== MRPL36 Large ribosomal subunit protein bL36m, Homo sapiens ==

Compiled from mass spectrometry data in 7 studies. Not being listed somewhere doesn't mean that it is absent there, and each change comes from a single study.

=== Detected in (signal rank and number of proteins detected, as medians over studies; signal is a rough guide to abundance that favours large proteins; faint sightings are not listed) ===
- low-grade serous ovarian carcinoma cell lines [rank 2700 of 5500 (1 study)]
- OV231 cells [rank 3600 of 7200 (1 study)]
- DAOY cells [rank 4200 of 7000 (1 study)]
- HepG2 cells [rank 5000 of 8200 (1 study)]
- OVCAR-3 cells [rank 4900 of 7300 (1 study)]
- LS180 cells [rank 6500 of 11000 (1 study)]
- MDA-MB-468 cells [rank 7000 of 11000 (1 study)]
- SK-MEL-28 cells [rank 7200 of 11000 (1 study)]
- HCT116 cells [rank 7200 of 11000 (1 study)]
- HEK293 cells [rank 7300 of 11000 (1 study)]

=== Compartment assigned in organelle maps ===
- plasma membrane (UniProt gives mitochondrion) [HCC827 cells]
- endoplasmic reticulum, including peroxisome (UniProt gives mitochondrion) [NCI-H322 cells]

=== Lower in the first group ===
- human ReNcell neural stem cells differentiated into neurons | day 3 vs day 0 of neuronal induction, 2D culture | 1.4-fold (n=2)
- human ReNcell neural stem cells differentiated into neurons | day 8 vs day 0 of neuronal induction, 2D culture | 1.4-fold (n=2)
- human ReNcell neural stem cells differentiated into neurons | day 18 vs day 0 of neuronal induction, 2D culture | 1.4-fold (n=2)
- human ReNcell neural stem cells differentiated into neurons | day 18 vs day 0 of neuronal induction, 3D culture | 1.3-fold (n=2)